== Proteus mirabilis mgsA, Methylglyoxal synthase [B4EVE1] ==

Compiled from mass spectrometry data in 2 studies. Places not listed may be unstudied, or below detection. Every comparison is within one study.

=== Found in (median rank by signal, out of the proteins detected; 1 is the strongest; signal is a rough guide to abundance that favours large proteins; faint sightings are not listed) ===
- biofilm (Proteus mirabilis with Escherichia coli with Enterococcus faecalis)	rank 400 of 5700 (1 study)
- biofilm (Proteus mirabilis with Escherichia coli)	rank 420 of 5300 (1 study)
- biofilm (Proteus mirabilis with Enterococcus faecalis)	rank 440 of 5000 (1 study)
- cultured cells	rank 790 of 1700 (1 study)